peptidyl-prolyl cis-trans isomerase FKBP3 (NP_001231086.1) in Sus scrofa

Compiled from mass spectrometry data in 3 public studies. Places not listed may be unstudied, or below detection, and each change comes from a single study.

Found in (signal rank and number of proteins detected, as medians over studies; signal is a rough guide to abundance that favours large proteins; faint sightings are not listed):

  triceps brachii muscle  rank 220 of 950 (1 study)
  skeletal muscle  rank 320 of 1800 (2 studies, 260 to 380)
  skeletal muscle (upper arm)  rank 340 of 1600 (1 study)
  skeletal muscle (thigh)  rank 380 of 1700 (1 study)
  biceps femoris muscle  rank 280 of 910 (1 study)
  muscle satellite cells  rank 500 of 2700 (1 study)
  heart  rank 450 of 1300 (2 studies, 420 to 480)